Escherichia coli Glutamate synthase [NADPH] small chain (gltD)

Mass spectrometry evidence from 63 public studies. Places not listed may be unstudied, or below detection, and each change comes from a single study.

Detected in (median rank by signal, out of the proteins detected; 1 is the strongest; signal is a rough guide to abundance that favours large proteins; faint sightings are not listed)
* biofilm — no. 560 of 2400 (1 study)
* cultured cells — no. 590 of 1800 (54 studies, middle half 190 to 990)
* cultured cells (Escherichia coli with Eggerthella lenta) — no. 530 of 1300 (1 study)
* cultured cells (Escherichia coli with Piromyces finnis) — no. 660 of 1600 (1 study)
* cultured cells (Escherichia coli with Escherichia virus T7) — no. 990 of 2700 (1 study)
* cultured cells (Escherichia coli with Escherichia phage hildybeyeler) — no. 1000 of 2400 (1 study)

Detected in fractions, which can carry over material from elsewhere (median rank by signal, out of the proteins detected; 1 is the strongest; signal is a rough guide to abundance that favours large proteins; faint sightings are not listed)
* culture medium (Escherichia phage lambda with Escherichia coli) — no. 110 of 1500 (1 study)
* cultured cells, soluble fraction — no. 160 of 2100 (1 study)
* cultured cells, soluble high molecular weight fraction — no. 180 of 1800 (1 study)
* cultured cells, OOPS interphase — no. 230 of 1100 (1 study)
* cultured cells, insoluble fraction — no. 360 of 2100 (1 study)
* cultured cells, protein aggregates — no. 390 of 2400 (1 study)

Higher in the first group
* Escherichia coli K-12 MG1655 cultures | lon E240K suppressor vs rnpA49 parent, both at 40 C | 1.7-fold (n=2)
* Escherichia coli BW25113 cells grown anaerobically in LB with nitrate | mnmA deletion vs wild type | 2-fold (n=3)
* Escherichia coli K-12 MG1655 cultures in minimal medium | 0.95 mM glyphosate from start (chronic) vs vehicle control | 1.5-fold (n=3)
* engineered formatotrophic Escherichia coli K4 strains carrying the mevalonate pathway plasmid | evolved K4Me1 vs K4e parental strain, during mevalonate production | 2.6-fold (n=4)
* Escherichia coli BW25113 cells grown in M9 minimal medium | argR deletion vs wild type, both in glucose plus casamino acids | 2.2-fold (n=3)
* engineered E. coli strain MX203 cultures | 0.5 mM IPTG vs no IPTG, phaB plasmid | 1.6-fold (n=3)
* human SNU-C5 colorectal cancer cells | EPEC-1 infection (2 h) vs uninfected | 8.3-fold (n=2)
* human SNU-C5 colorectal cancer cells | EPEC-1 TirAA infection (2 h) vs uninfected | 9.3-fold (n=2)

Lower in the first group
* Escherichia coli K-12 cells | editing-deficient IleRS vs wild-type IleRS, both with clpB deletion and norvaline added | 1.9-fold (n=4)
* Escherichia coli K-12 cells | valine added vs no addition, editing-deficient IleRS with clpB deletion | 1.5-fold (n=4)
* Escherichia coli K-12 cells | norvaline added vs no addition, editing-deficient IleRS with clpB deletion | 3.1-fold (n=4)
* Escherichia coli K-12 cells | valine added vs no addition, editing-deficient IleRS | 1.6-fold (n=4)
* Escherichia coli K-12 cells | norvaline added vs no addition, editing-deficient IleRS | 2.7-fold (n=4)
* Escherichia coli W3110 Δrha cells carrying a rhamnose-inducible expression vector, grown in LB | periplasmic hGH production (OmpA signal peptide) vs empty vector | 1.7-fold (n=3)
* Escherichia coli clinical strain B36 cells | human serum vs RPMI medium, 2 h | 1.7-fold (n=6)
* Escherichia coli clinical strain MS14384 cells | human serum vs RPMI medium, 2 h | 2.7-fold (n=6)
* Escherichia coli clinical strain MS14387 cells | human serum vs RPMI medium, 2 h | 2-fold (n=6)
* uropathogenic Escherichia coli CFT073 cells grown in MOPS glucose minimal medium | fur deletion vs wild type, anaerobic growth | 1.7-fold (n=3)
* uropathogenic Escherichia coli CFT073 cells grown in MOPS glucose minimal medium | aerobic vs anaerobic growth, wild type | 1.6-fold (n=3)
* Escherichia coli K-12 MG1655 cells grown in MOPS glucose minimal medium | fur deletion vs wild type, anaerobic growth | 2.3-fold (n=3)
* Escherichia coli K-12 MG1655 cells grown in MOPS glucose minimal medium | fur deletion vs wild type, aerobic growth | 2.6-fold (n=3)
* Escherichia coli BW25113 cells grown in M9 minimal medium | glucose plus casamino acids vs glucose only, wild type | 4-fold (n=3)
* Escherichia coli BW25113 cells grown in M9 minimal medium | glucose plus casamino acids vs glucose only, argR deletion | 1.7-fold (n=3)
* Escherichia coli cells grown in M9 minimal medium | glucose plus casamino acids vs glucose only, strain LY177 | 3.1-fold (n=3)
* Escherichia coli BW25113 cells grown in Mueller Hinton broth, exponential phase | tolC ybjP double deletion vs wild type, exponential phase | 2-fold (n=3)
* Escherichia coli BW25113 cells grown in Mueller Hinton broth, stationary phase | tolC ybjP double deletion vs wild type, stationary phase | 2.5-fold (n=3)
* soluble fraction of E. coli delta metC cells grown in minimal medium to stationary phase | Resc4 expression vs natural metC expression | 2.2-fold (n=3)

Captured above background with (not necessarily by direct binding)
* probe-labelled proteins enriched from live Escherichia coli K12 ΔpdxJ cells | PL15 probe enrichment vs DMSO | 11-fold (n=3)